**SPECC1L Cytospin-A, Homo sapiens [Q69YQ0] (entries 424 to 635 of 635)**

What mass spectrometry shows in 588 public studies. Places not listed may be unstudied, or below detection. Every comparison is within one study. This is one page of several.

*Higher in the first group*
- auxin-induced UPF1 depletion (24 h) vs DMSO, in human HCT116 cells with auxin-inducible degron-tagged UPF1: 1.7× (n=4)
- COX6B1 knockout vs wild type, in human HEK293 cells: 1.6× (n=3)
- ATP5F1B knockout vs wild type, in human HEK293 cells: 2.4× (n=3)
- SDHA knockout vs control, in human HEK293 cells: 2.4× (n=3)
- hypoxia (1% O2, 1 week) vs normoxia (21% O2), in human HEK293 wild-type cells: 1.9× (n=3)
- chronic heat stress 39 °C for 1 day vs 37 °C, wild type, in human HEK293T cells: 1.5× (n=3)
- chronic heat stress 39 °C for 4 days vs 37 °C, Hsp90α knockout, in human HEK293T cells: 1.5× (n=3)
- MG132 vs DMSO in complete medium, in human HEK293T cells: 1.5× (n=4)
- MLN4924 vs DMSO in complete medium, in human HEK293T cells: 1.6× (n=4)
- Ngn2-induced neurons (18 days) vs hiPSCs, in human hiPSC-derived Ngn2-induced neurons vs human hiPSCs: 2.3× (n=2)
- day 1 vs day 0 of neuronal differentiation, in H9 human embryonic stem cells differentiating into induced neurons by NGN2 induction: 2.1× (n=2)
- day 2 vs day 0 of neuronal differentiation, in H9 human embryonic stem cells differentiating into induced neurons by NGN2 induction: 2.6× (n=2)
- day 4 vs day 0 of neuronal differentiation, in H9 human embryonic stem cells differentiating into induced neurons by NGN2 induction: 2.4× (n=2)
- day 6 vs day 0 of neuronal differentiation, in H9 human embryonic stem cells differentiating into induced neurons by NGN2 induction: 2.3× (n=2); this study has 3 more such comparisons
- 9 days of differentiation vs undifferentiated iPSCs, in human iPSC-derived NGN2-induced glial-free excitatory neurons (igNeurons) differentiated from iPSCs: 2.5× (n=3)
- day 7 of neuronal induction vs undifferentiated iPSCs, in human iPSC-derived cells carrying doxycycline-inducible NGN2, cultured feeder-free: 1.5× (n=3)
- pro-fibrotic conditions (no bFGF, higher seeding density) vs control (bFGF), in decellularized extracellular matrix deposited by iPSC-derived cardiac fibroblasts: 2.1× (n=3)
- passage 0 vs day 17 of differentiation, in human induced pluripotent stem cells differentiated into keratinocytes in culture: 1.8× (n=5)
- day 10 of neuronal differentiation vs undifferentiated iPSCs, in human KOLF2.1J iPSCs differentiated into neurons in culture: 2.2× (n=5)
- day 14 of neuronal differentiation vs undifferentiated iPSCs, in human KOLF2.1J iPSCs differentiated into neurons in culture: 2.2× (n=5)
- day 21 of neuronal differentiation vs undifferentiated iPSCs, in human KOLF2.1J iPSCs differentiated into neurons in culture: 2× (n=5)
- day 28 of neuronal differentiation vs undifferentiated iPSCs, in human KOLF2.1J iPSCs differentiated into neurons in culture: 1.7× (n=5)
- day 5 vs day 0 of doxycycline-induced NGN3 differentiation, in human NGN3-inducible iPSC-derived neurons (NGN3m line) differentiated in culture: 1.6× (n=3)
- day 21 of differentiation vs day 0 iPSCs, in human Ff-I01 iPSCs differentiated into hepatocyte-like cells in 2D culture: 1.7× (n=3)
- day 15 of differentiation vs day 0, wild type, in human LUHMES cells differentiated towards neurons in culture: 2.9× (n=3)
- TGF-β1 (10 days) vs untreated, in human MCF10A cells: 1.4× (n=2)
- long-term estrogen-deprived (LTED) vs parental, both serum-starved and unstimulated, in human MCF7 breast cancer cells: 1.5× (n=3)
- PC3 prostate cancer cells vs benign RWPE-1 cells, both in MEM, in human PC3 prostate cancer cells vs human RWPE-1 benign prostate epithelial cells: 1.6× (n=3)
- 48 h after enzymatic dissociation vs undissociated monolayer, in human induced pluripotent stem cell-derived retinal pigment epithelium monolayers: 1.5× (n=3)
- 500 nM decitabine vs untreated, in human SKOV3-IP1 ovarian cancer cells: 1.6× (n=3)
- prostratin vs untreated, in human U1 promonocytic cells latently infected with HIV-1: 1.5× (n=3)

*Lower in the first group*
- dBET6-resistant vs parental, in human A1847 ovarian cancer cells: 1.8× (n=4)
- thalidomide-degrader-resistant vs parental, in human A1847 ovarian cancer cells: 2.2× (n=4)
- EBV infection (2 days) vs uninfected, in primary B cells isolated from human peripheral blood and cultured: 1.3× (n=3)
- EBV infection (4 days) vs uninfected, in primary B cells isolated from human peripheral blood and cultured: 1.3× (n=3)
- EBV infection (7 days) vs uninfected, in primary B cells isolated from human peripheral blood and cultured: 1.4× (n=3)
- cortical organoids (IDMA medium) vs undifferentiated iPSCs, in 10-week cortical organoids differentiated from human induced pluripotent stem cells vs human induced pluripotent stem cells (UCLiOO017-A-1 line): 1.5× (n=3)
- cortical organoids (BrainPhys medium) vs undifferentiated iPSCs, in 10-week cortical organoids differentiated from human induced pluripotent stem cells vs human induced pluripotent stem cells (UCLiOO017-A-1 line): 2.3× (n=3)
- conversion into adipocyte-like cells vs non-converted fibroblasts, in normal human dermal fibroblasts cultured in vitro: 2.2× (n=6)
- rosiglitazone vs solvent control, in adipocytes differentiated in culture from stromal vascular fraction cells of human subcutaneous adipose tissue: 1.9× (n=7)
- cysteine-free medium vs complete medium (24 h), in human HEK293T cells: 1.6× (n=4)
- Torin2 (24 h) vs DMSO, in human HMC3 microglial cells: 1.6× (n=3)
- iPSC 201B7 vs parental dermal fibroblasts, in human induced pluripotent stem cells 201B7 vs human dermal fibroblasts HDF1388 in culture: 1.5× (n=3)
- HSV-1 (MOI 0.1, 5 days) vs mock infection, in human iPSC-derived (KOLF2.1J) neurons differentiated for 21 days: 2× (n=3)
- HSV-1 (MOI 1, 5 days) vs mock infection, in human iPSC-derived (KOLF2.1J) neurons differentiated for 21 days: 2.1× (n=3)
- day 7 of differentiation vs day 0 iPSCs, in human Ff-I01 iPSCs differentiated into hepatocyte-like cells in 2D culture: 1.7× (n=3)
- day 9 of differentiation vs day 0 iPSCs, in human Ff-I01 iPSCs differentiated into hepatocyte-like cells in 2D culture: 1.5× (n=3)
- day 11 of differentiation vs day 0 iPSCs, in human Ff-I01 iPSCs differentiated into hepatocyte-like cells in 2D culture: 1.7× (n=3)
- day 13 of differentiation vs day 0 iPSCs, in human Ff-I01 iPSCs differentiated into hepatocyte-like cells in 2D culture: 1.5× (n=3)
- chronic BRAF-inhibitor resistant vs parental, both DMSO-treated, in human K029A melanoma cells: 1.4× (n=3)
- ATP6V1E1 knockdown vs non-targeting control, in lysosomes isolated by Lyso-IP from human K562 CRISPRi cells (total lysosomal extract): 2.1× (n=3)
- differentiation day 1 (24 h) vs proliferating myoblasts (day -1), in immortalized human KM155C25 skeletal muscle satellite cells: 1.5× (n=3)
- differentiation day 2 (48 h) vs proliferating myoblasts (day -1), in immortalized human KM155C25 skeletal muscle satellite cells: 1.5× (n=3)
- differentiation day 3 (72 h) vs proliferating myoblasts (day -1), in immortalized human KM155C25 skeletal muscle satellite cells: 1.4× (n=3)
- differentiation day 4 (96 h) vs proliferating myoblasts (day -1), in immortalized human KM155C25 skeletal muscle satellite cells: 1.3× (n=3)
- lung tumor vs normal tumor-adjacent tissue, in lung tissue of non-small cell lung cancer patients: 1.5× (n=25)
- radioresistant vs parental (radiosensitive), in human MDA-MB-231 triple-negative breast cancer cells: 1.5× (n=3)
- compound T (48 h) vs DMSO, in human PC3 cells: 1.5× (n=3)
- day 18 vs day 0 of neuronal induction, 3D culture, in human ReNcell neural stem cells differentiated into neurons: 1.5× (n=2)
- miR-143 mimic vs scrambled control miRNA, in primary human retinal endothelial cells: 1.6× (n=4)
- rosiglitazone vs DMSO (8 days), in in vitro differentiated human SGBS adipocytes: 1.6× (n=3)
- retinoic acid in 10% FBS for 6 days vs undifferentiated, in human SH-SY5Y neuroblastoma cells: 1.5× (n=3)
- hypoxia vs normoxia, both at pH 6.4, in human SW1222 colorectal cancer cells: 1.9× (n=3)
- acidic pH 6.4 vs pH 7.4, both in hypoxia, in human SW1222 colorectal cancer cells: 1.6× (n=3)
- TBXT-inhibiting DARPin D4 vs control DARPin E3_5, both with non-targeting sgRNA, in human UM-Chor1 chordoma cells expressing Cas9: 1.7× (n=3)
- TBXT-inhibiting DARPin D4 vs control DARPin E3_5, both with IGFBP3 knockout, in human UM-Chor1 chordoma cells expressing Cas9: 1.5× (n=3)

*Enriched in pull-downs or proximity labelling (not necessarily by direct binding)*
- HA-SARS-CoV ORF9b pull-down vs control pull-down, in anti-HA pull-downs from human A549 cells expressing HA-tagged viral proteins: 8.4× (n=4)
- RAF1 catalytic domain-TurboID vs GFP-TurboID, both in full medium, in streptavidin pull-downs of biotinylated proteins from human cells with doxycycline-inducible TurboID fusions: 2.3× (n=3)
- RAF1 catalytic domain-TurboID vs GFP-TurboID, both serum starved for 20 h, in streptavidin pull-downs of biotinylated proteins from human cells with doxycycline-inducible TurboID fusions: 2.1× (n=3)
- nsp1-BioID2 pull-down vs BioID2-HA control pull-down, in streptavidin pull-downs of biotinylated proteins from human HEK293 cells expressing BioID2 fusions: quantified only in nsp1-BioID2 (n=2)
- MAGOH-Δ37 pull-down vs anti-FLAG control, in anti-FLAG pull-downs from human HEK-293 cells: 2.7× (n=3)
- organic solvent extraction followed by Ti4+-IMAC capture vs total cell lysate, in human 293T cells: quantified only in Ti4+-IMAC capture (n=3)
- HER2 PRM peptide pull-down vs scrambled peptide pull-down, in biotinylated peptide pull-downs from human HEK293T cell lysate: 3.5× (n=3, technical repeats)
- induced MC089-FLAG pull-down vs empty vector pull-down, in anti-FLAG pull-downs from human HEK293T cells: 3.7× (n=4)
- RPL19-9xFLAG pull-down vs parental HEK293T pull-down, in anti-FLAG pull-downs from human HEK293T cells: 2.4× (n=4)
- RPL28-9xFLAG pull-down vs parental HEK293T pull-down, in anti-FLAG pull-downs from human HEK293T cells: 2.1× (n=4)
- MCP-VIRF2-HSF1 pull-down vs unfused MCP pull-down, in anti-FLAG pull-downs from human HEK293T cells expressing dCas9 and a CXCR4-targeting gRNA: quantified only in VIRF2-HSF1 (n=4)
- MCP-BEL1-VP16x2 pull-down vs unfused MCP pull-down, in anti-FLAG pull-downs from human HEK293T cells expressing dCas9 and a CXCR4-targeting gRNA: quantified only in BEL1-VP16x2 (n=4)
- MCP-VP16x2-BEL1 pull-down vs unfused MCP pull-down, in anti-FLAG pull-downs from human HEK293T cells expressing dCas9 and a CXCR4-targeting gRNA: quantified only in VP16x2-BEL1 (n=4)
- MCP-E1A-HSF1-MLLx3 pull-down vs unfused MCP pull-down, in anti-FLAG pull-downs from human HEK293T cells expressing dCas9 and a CXCR4-targeting gRNA: quantified only in E1A-HSF1-MLLx3 (n=4)
- MCP-VIRF2-ICP4-11-MLLx3 pull-down vs unfused MCP pull-down, in anti-FLAG pull-downs from human HEK293T cells expressing dCas9 and a CXCR4-targeting gRNA: quantified only in VIRF2-ICP4-MLLx3 (n=4)
- anti-AAK1 IP from wild-type vs AAK1 knockout cells, in anti-AAK1 immunoprecipitates from human hTERT RPE1 cells: 6.3× (n=4)
- His6-Max pull-down vs His6-GFP control pull-down, in His6-tagged bait pull-downs on m-IMAC columns from human MCF-7 cell lysate: 3.9× (n=3, technical repeats)
- IFNAR2-TurboID vs Lyn11-GFP-TurboID, no IFN-α2, in streptavidin pull-downs of biotinylated proteins from human MRC-5/hTERT lung fibroblasts expressing TurboID fusions: quantified only in IFNAR2 0 min (n=3)
- IFNAR2-TurboID vs Lyn11-GFP-TurboID, both with IFN-α2 for 60 min, in streptavidin pull-downs of biotinylated proteins from human MRC-5/hTERT lung fibroblasts expressing TurboID fusions: quantified only in IFNAR2 60 min (n=3)
- MFN2 pull-down vs IgG control pull-down, in wild-type cells, in anti-MFN2 immunoprecipitations from human MShef11 embryonic stem cells vs anti-IgG control immunoprecipitations from human MShef11 embryonic stem cells: 2.8× (n=3)

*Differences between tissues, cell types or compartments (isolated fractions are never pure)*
- late vs early endosomes, infected without amphotericin B, in Homo sapiens A549 cells: 2.8× lower (n=3)
- primary adipocytes vs stromal vascular fraction, in Homo sapiens: 1.7× higher (n=7)
- nuclear vs cytoplasmic fraction, mock-infected, in Homo sapiens foreskin fibroblasts: 2.6× higher (n=3)
- microsomes vs cell lysate, in human HEK293T cells expressing cleavable epitope-tagged REEP5: 1.7× lower (n=3)
- HepG2 cells vs PH5CH hepatocytes, in Homo sapiens: 2.1× lower (n=3)
- HLE cells vs PH5CH hepatocytes, in Homo sapiens: 1.7× lower (n=3)
- HT-29 cells vs iPSCs, in Homo sapiens: 3.1× lower (n=3)
- HUVECs vs iPSCs, in Homo sapiens: 2.5× higher (n=3)
- neurites vs somata, wild-type ZNF804A, in Homo sapiens iPSC-derived cortical neurons: 1.7× higher (n=5)
- KURAMOCHI vs CAOV3 cells, in Homo sapiens: 1.7× lower (n=6)
- nucleus vs whole cell input, in human neural stem cells: 2.9× higher (n=4)
- nucleus vs cytosol, in human neural stem cells: 5.1× higher (n=4)
- RKO cells vs iPSCs, in Homo sapiens: 2× lower (n=3)

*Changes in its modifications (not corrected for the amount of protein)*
- K39 acetylation (Q69YQ0): HDAC3 knockout with catalytically inactive HDAC3 vs wild type, in human HAP1 cells: 1.4× higher (n=3)
- K939 ubiquitination (GlyGly-Lys) (Q69YQ0): SARS-CoV-2 infection (24 h) vs mock, in human A549-ACE2 cells: 2.3× lower (n=4)
- K939 ubiquitination (diGly remnant on lysine) (Q69YQ0): CCNF knockout vs wild type, in human SH-SY5Y cells: 2.3× higher (n=4)
- S107 phosphorylation (Q69YQ0): 30 min anti-IgM stimulation vs unstimulated, both with DMSO solvent, in human BL-2 Burkitt lymphoma cells: 1.4× higher (n=2)
- S113 phosphorylation (Q69YQ0): okadaic acid vs untreated, in human retinal pigment epithelial cells: 1.4× higher (n=3)
- S171 phosphorylation (Q69YQ0): SARS-CoV-2 infection (24 h) vs mock, in human A549-ACE2 cells: 11× higher (n=3)
- S171 phosphorylation (Q69YQ0): brigatinib (2.5 µM, 24 h) vs untreated, in human OVCAR-8 ovarian cancer cells: 5.9× lower (n=3)
- S171 phosphorylation (Q69YQ0): DYRK1A(WT)-SFB overexpression vs parental, in human RPE-1 retinal pigment epithelial cells: 1.9× higher (n=4)
- S171 phosphorylation (Q69YQ0): kinase-dead DYRK1A(K188R)-SFB vs wild-type DYRK1A-SFB overexpression, in human RPE-1 retinal pigment epithelial cells: 1.7× lower (n=4)
- S171 phosphorylation (Q69YQ0): 8 days vs 0 min of differentiation, in human pluripotent stem cells differentiating into cerebral organoids: 3.4× higher (n=4)
- S171 phosphorylation (Q69YQ0): LB-100 (4 µM, 12 h) vs untreated, in human SW-480 colorectal adenocarcinoma cells: 2.4× higher (n=4)
- S220 phosphorylation (Q69YQ0): additional 10% serum (10 min) vs untreated, in human SU-DHL-4 cells: 4.3× higher (n=4)
- S226 phosphorylation (Q69YQ0): differentiated adipocytes (solvent) vs preadipocytes, in differentiated human SGBS adipocytes at day 12 vs human SGBS preadipocytes: 1.5× higher (n=4)
- S277 phosphorylation (Q69YQ0): 10% serum (10 min) vs untreated, in human cardiac myocytes (HCM) in culture: 3.9× higher (n=4)
- S277 phosphorylation (Q69YQ0): 10% serum (10 min) vs untreated, in human ML-1 cells: 5.7× higher (n=4)
- S277 phosphorylation (Q69YQ0): okadaic acid vs untreated, in human retinal pigment epithelial cells: 2.1× higher (n=3)
- S384 phosphorylation (Q69YQ0): hypoxia and glucose deprivation vs normoxia and glucose-replete, in human 5637 bladder cancer cells: 2.9× lower (n=3)
- S384 phosphorylation (Q69YQ0): 30 min anti-IgM stimulation vs unstimulated, both with DMSO solvent, in human BL-2 Burkitt lymphoma cells: 1.3× higher (n=2)
- S384 phosphorylation (Q69YQ0): MRTX1257 (24 h) vs DMSO, in human NCI-H358 lung cancer cells: 1.8× lower (n=4)
- S384 phosphorylation (Q69YQ0): 10% serum (10 min) vs untreated, in human HaCaT cells: 3.3× higher (n=4)
- S384 phosphorylation (Q69YQ0): Salmonella infection (30 min) vs uninfected, in human HCT116 cells: 1.7× higher (n=3)
- S384 phosphorylation (Q69YQ0): activation for 6 h vs unstimulated, in human Jurkat T cells: 3.3× higher (n=3)
- S384 phosphorylation (Q69YQ0): activation for 18 h vs unstimulated, in human Jurkat T cells: 3.5× higher (n=3)
- S384 phosphorylation (Q69YQ0): 500 nM HSND80 (24 h) vs DMSO, in human MDA-MB-231 breast cancer cells: 4.4× higher (n=4)
- S384 and/or S385 phosphorylation (Q69YQ0): USP7 inhibitor (2 h) vs untreated, in human retinal pigment epithelial cells: 1.5× lower (n=3)
- S384 and/or S385 phosphorylation (Q69YQ0): USP7 inhibitor (4 h) vs untreated, in human retinal pigment epithelial cells: 1.8× lower (n=2)
- S384 and/or S385 phosphorylation (Q69YQ0): okadaic acid vs untreated, in human retinal pigment epithelial cells: 1.7× lower (n=3)
- S384 and/or S385 phosphorylation (Q69YQ0): kinase-dead DYRK1A(K188R)-SFB vs wild-type DYRK1A-SFB overexpression, in human RPE-1 retinal pigment epithelial cells: 1.6× lower (n=4)
- S385 phosphorylation (Q69YQ0): CT45 siRNA vs control siRNA, carboplatin, in human 59M ovarian cancer cells: 2.4× higher (n=4)
- S385 phosphorylation (Q69YQ0): 10% serum (10 min) vs untreated, in human cardiac myocytes (HCM) in culture: 2.2× lower (n=4)
- S385 phosphorylation (Q69YQ0): PIM3 overexpression vs control, in human liver cancer cells: 5.4× higher (n=3)
- S385 phosphorylation (Q69YQ0): DYRK1B-SFB overexpression (doxycycline, 36 h) vs DYRK1B control line, in human RPE1 epithelial cells: 1.5× lower (n=2)
- S385 phosphorylation (Q69YQ0): hypoxia and glucose deprivation vs normoxia and glucose-replete, in human T24 bladder cancer cells: 2.2× lower (n=3)
- S389 phosphorylation (Q69YQ0): PIM3 overexpression vs control, in human liver cancer cells: 4.9× higher (n=3)
- S389 phosphorylation (Q69YQ0): LB-100 (4 µM, 12 h) vs untreated, in human SW-480 colorectal adenocarcinoma cells: 4× higher (n=4)
- S54 phosphorylation (Q69YQ0): 4 days vs 0 min of differentiation, in human pluripotent stem cells differentiating into cerebral organoids: 1.4× higher (n=4)
- S54 phosphorylation (Q69YQ0): 8 days vs 0 min of differentiation, in human pluripotent stem cells differentiating into cerebral organoids: 1.5× higher (n=4)
- S831 phosphorylation (Q69YQ0): DYRK1B-SFB overexpression (doxycycline, 36 h) vs DYRK1B control line, in human RPE1 epithelial cells: 1.3× higher (n=2)
- S832 phosphorylation (Q69YQ0): hypoxia and glucose deprivation vs normoxia and glucose-replete, in human 5637 bladder cancer cells: 2.5× lower (n=3)
- S832 phosphorylation (Q69YQ0): CT45 siRNA vs control siRNA, untreated, in human 59M ovarian cancer cells: 1.7× lower (n=4)
- S832 phosphorylation (Q69YQ0): SARS-CoV-2 infection (24 h) vs mock, in human A549-ACE2 cells: 2.7× higher (n=3)
- S832 phosphorylation (Q69YQ0): CRP-XL (10 µg/ml, 5 min) vs resting, in washed blood platelets from healthy adult volunteers: 1.5× higher (n=5)
- S832 phosphorylation (Q69YQ0): VEGFA (5 min) vs untreated, in human coronary artery endothelial cells in culture: 2.6× higher (n=4)
- S832 phosphorylation (Q69YQ0): VEGFA (15 min) vs untreated, in human coronary artery endothelial cells in culture: 3.3× higher (n=4)
- S832 phosphorylation (Q69YQ0): orthochromatic stage vs polychromatophilic stage, in FACS-sorted erythroid cells from in vitro differentiation of human CD34+ hematopoietic stem and progenitor cells: 2.7× lower (n=4)
- S832 phosphorylation (Q69YQ0): MRTX1257 (72 h) vs DMSO, in human NCI-H358 lung cancer cells: 1.4× higher (n=4)
- S832 phosphorylation (Q69YQ0): 10% serum (10 min) vs untreated, in human HaCaT cells: 2.2× higher (n=4)
- S832 phosphorylation (Q69YQ0): monkeypox virus infection (12 h) vs mock, in human foreskin fibroblast HFF-1 cells: 2.9× higher (n=5)
- S832 phosphorylation (Q69YQ0): okadaic acid vs untreated, in human retinal pigment epithelial cells: 1.4× lower (n=3)
- S832 phosphorylation (Q69YQ0): differentiated adipocytes (solvent) vs preadipocytes, in differentiated human SGBS adipocytes at day 12 vs human SGBS preadipocytes: 1.9× lower (n=4)
- S832 phosphorylation (Q69YQ0): LB-100 (4 µM, 12 h) vs untreated, in human SW-480 colorectal adenocarcinoma cells: 2.4× higher (n=4)
- S834 phosphorylation (Q69YQ0): CRP-XL (10 µg/ml, 5 min) vs resting, in washed blood platelets from healthy adult volunteers: 1.7× higher (n=5)
- S835 phosphorylation (Q69YQ0): USP7 inhibitor (2 h) vs untreated, in human retinal pigment epithelial cells: 1.8× higher (n=3)
- S835 phosphorylation (Q69YQ0): USP7 inhibitor (4 h) vs untreated, in human retinal pigment epithelial cells: 1.7× higher (n=2)
- S835 phosphorylation (Q69YQ0): okadaic acid vs untreated, in human retinal pigment epithelial cells: 2.2× higher (n=3)
- S847 phosphorylation (Q69YQ0): 10% serum (10 min) vs untreated, in human cardiac myocytes (HCM) in culture: 2.9× lower (n=4)
- S868 phosphorylation (Q69YQ0): 30 min anti-IgM stimulation vs unstimulated, both with DMSO solvent, in human BL-2 Burkitt lymphoma cells: 2.4× higher (n=2)
- S868 phosphorylation (Q69YQ0): 10% serum (10 min) vs untreated, in human BT-474 cells: 2.4× higher (n=4)
- S868 phosphorylation (Q69YQ0): 10% serum (10 min) vs untreated, in human cardiac myocytes (HCM) in culture: 2.7× higher (n=4)
- S868 phosphorylation (Q69YQ0): 10% serum (10 min) vs untreated, in human DLD-1 cells: 4.8× higher (n=4)
- S868 phosphorylation (Q69YQ0): 10% serum (10 min) vs untreated, in human HaCaT cells: 4.8× higher (n=4)
- S868 phosphorylation (Q69YQ0): 10% serum (10 min) vs untreated, in human HepG2 cells: 2.3× higher (n=4)
- S868 phosphorylation (Q69YQ0): 10% serum (10 min) vs untreated, in human MIA PaCa-2 cells: 2.3× higher (n=4)
- S868 phosphorylation (Q69YQ0): 10% serum (10 min) vs untreated, in human ML-1 cells: 2.2× higher (n=4)
- S868 phosphorylation (Q69YQ0): USP7 inhibitor (2 h) vs untreated, in human retinal pigment epithelial cells: 1.6× higher (n=3)
- S868 phosphorylation (Q69YQ0): okadaic acid vs untreated, in human retinal pigment epithelial cells: 1.5× higher (n=3)
- S868 phosphorylation (Q69YQ0): DYRK1A(WT)-SFB overexpression vs parental, in human RPE-1 retinal pigment epithelial cells: 1.4× higher (n=4)
- S868 phosphorylation (Q69YQ0): 2 µM rosiglitazone vs solvent control, in differentiated human SGBS adipocytes at day 12: 6.4× higher (n=4)
- S868 phosphorylation (Q69YQ0): differentiated adipocytes (solvent) vs preadipocytes, in differentiated human SGBS adipocytes at day 12 vs human SGBS preadipocytes: 15× lower (n=4)
- S868 phosphorylation (Q69YQ0): hypoxia and glucose deprivation vs normoxia and glucose-replete, in human T24 bladder cancer cells: 2.8× lower (n=3)
- S868 phosphorylation (Q69YQ0): trametinib (1 µM, 2 h) vs DMSO, in human WM239a melanoma cells stably expressing BRAF V600E: 5.9× lower (n=4)
- S868 phosphorylation (Q69YQ0): 100 nM trametinib (2 h) vs DMSO, in human WM239a melanoma cells stably transfected with empty vector: 3.8× lower (n=4)
- S868 and/or S870 phosphorylation (Q69YQ0): cisplatin for 24 h vs untreated, V5-CT45 cells, in human OVCAR5 ovarian cancer cells: 1.8× higher (n=4)
- S870 phosphorylation (Q69YQ0): 30 min anti-IgM stimulation vs unstimulated, both with DMSO solvent, in human BL-2 Burkitt lymphoma cells: 1.7× higher (n=2)
- S870 phosphorylation (Q69YQ0): 10% serum (10 min) vs untreated, in human DLD-1 cells: 3.5× lower (n=4)
- S870 phosphorylation (Q69YQ0): 10% serum (10 min) vs untreated, in human MIA PaCa-2 cells: 4.9× lower (n=4)
- S881 phosphorylation (Q69YQ0): 10% serum (10 min) vs untreated, in human HaCaT cells: 2.5× lower (n=4)
- S881 phosphorylation (Q69YQ0): Salmonella infection (30 min) vs uninfected, in human HCT116 cells: 1.9× higher (n=3)
- S881 phosphorylation (Q69YQ0): DYRK1B-SFB overexpression (doxycycline, 36 h) vs DYRK1B control line, in human RPE1 epithelial cells: 1.3× lower (n=2)
- S887 phosphorylation (Q69YQ0): CT45 siRNA vs control siRNA, carboplatin, in human 59M ovarian cancer cells: 2× lower (n=4)
- S887 phosphorylation (Q69YQ0): SARS-CoV-2 infection (24 h) vs mock, in human A549-ACE2 cells: 2.9× higher (n=3)
- S887 phosphorylation (Q69YQ0): 10% serum (10 min) vs untreated, in human BT-474 cells: 1.6× higher (n=4)
- S887 phosphorylation (Q69YQ0): 10% serum (10 min) vs untreated, in human DLD-1 cells: 2.1× higher (n=4)
- S887 phosphorylation (Q69YQ0): 10% serum (10 min) vs untreated, in human HaCaT cells: 3.1× higher (n=4)
- S887 phosphorylation (Q69YQ0): glucagon vs vehicle, in human hepatocellular carcinoma cells, phosphopeptide-enriched: 58× higher (n=4)
- S887 phosphorylation (Q69YQ0): monkeypox virus infection (12 h) vs mock, in human foreskin fibroblast HFF-1 cells: 11× higher (n=5)
- S887 phosphorylation (Q69YQ0): monkeypox virus infection (24 h) vs mock, in human foreskin fibroblast HFF-1 cells: 3.6× higher (n=5)
- S887 phosphorylation (Q69YQ0): 10% serum (10 min) vs untreated, in human ML-1 cells: 1.9× higher (n=4)
- S887 phosphorylation (Q69YQ0): cisplatin for 24 h vs untreated, V5 control cells, in human OVCAR5 ovarian cancer cells: 1.6× lower (n=4)
- S887 phosphorylation (Q69YQ0): cisplatin for 24 h vs untreated, V5-CT45 cells, in human OVCAR5 ovarian cancer cells: 2.6× lower (n=4)
- S887 phosphorylation (Q69YQ0): DYRK1B-SFB overexpression (doxycycline, 36 h) vs DYRK1B control line, in human RPE1 epithelial cells: 1.3× higher (n=2)
- S887 phosphorylation (Q69YQ0): 2 µM rosiglitazone vs solvent control, in differentiated human SGBS adipocytes at day 12: 3.8× higher (n=4)
- S887 phosphorylation (Q69YQ0): differentiated adipocytes (solvent) vs preadipocytes, in differentiated human SGBS adipocytes at day 12 vs human SGBS preadipocytes: 11× lower (n=4)
- S922 phosphorylation (Q69YQ0): 10% serum (10 min) vs untreated, in human cardiac myocytes (HCM) in culture: 13× higher (n=4)
- T114 phosphorylation (Q69YQ0): USP7 inhibitor (2 h) vs untreated, in human retinal pigment epithelial cells: 1.6× higher (n=3)
- T114 phosphorylation (Q69YQ0): okadaic acid vs untreated, in human retinal pigment epithelial cells: 1.6× higher (n=3)
- T52 phosphorylation (Q69YQ0): 30 min anti-IgM stimulation vs unstimulated, both with DMSO solvent, in human BL-2 Burkitt lymphoma cells: 1.4× lower (n=2)
- T69 phosphorylation (Q69YQ0): SCF (8 min) vs untreated, in human skin-derived mast cells cultured from skin: 8.2× higher (n=3)
- T69 phosphorylation (Q69YQ0): SCF (30 min) vs untreated, in human skin-derived mast cells cultured from skin: 8× higher (n=3)
- T69 phosphorylation (Q69YQ0): SCF (8 min) vs untreated, in human skin-derived mast cells cultured from foreskin tissue: 8.2× higher (n=3)
- T69 phosphorylation (Q69YQ0): SCF (30 min) vs untreated, in human skin-derived mast cells cultured from foreskin tissue: 8× higher (n=3)
- T838 phosphorylation (Q69YQ0): 2 µM rosiglitazone vs solvent control, in differentiated human SGBS adipocytes at day 12: 2.4× higher (n=4)
- T838 phosphorylation (Q69YQ0): differentiated adipocytes (solvent) vs preadipocytes, in differentiated human SGBS adipocytes at day 12 vs human SGBS preadipocytes: 5.2× lower (n=4)
- T865 phosphorylation (Q69YQ0): 30 min anti-IgM stimulation vs unstimulated, both with DMSO solvent, in human BL-2 Burkitt lymphoma cells: 2.2× higher (n=2)
- T865 phosphorylation (Q69YQ0): 10% serum (10 min) vs untreated, in human BT-474 cells: 110× higher (n=4)
- T865 phosphorylation (Q69YQ0): Salmonella infection (30 min) vs uninfected, in human HCT116 cells: 3.6× higher (n=3)
- T865 phosphorylation (Q69YQ0): Salmonella infection (2 h) vs uninfected, in human HCT116 cells: 2× higher (n=3)
- T865 phosphorylation (Q69YQ0): 10% serum (10 min) vs untreated, in human ML-1 cells: 11× higher (n=4)
- T865 phosphorylation (Q69YQ0): USP7 inhibitor (2 h) vs untreated, in human retinal pigment epithelial cells: 1.3× higher (n=3)
- T865 phosphorylation (Q69YQ0): USP7 inhibitor (4 h) vs untreated, in human retinal pigment epithelial cells: 1.4× higher (n=2)
- T865 phosphorylation (Q69YQ0): okadaic acid vs untreated, in human retinal pigment epithelial cells: 1.3× higher (n=3)
- T874 phosphorylation (Q69YQ0): 10% serum (10 min) vs untreated, in human cardiac myocytes (HCM) in culture: 3.5× higher (n=4)
- T874 phosphorylation (Q69YQ0): LB-100 (4 µM, 12 h) vs untreated, in human SW-480 colorectal adenocarcinoma cells: 2.3× higher (n=4)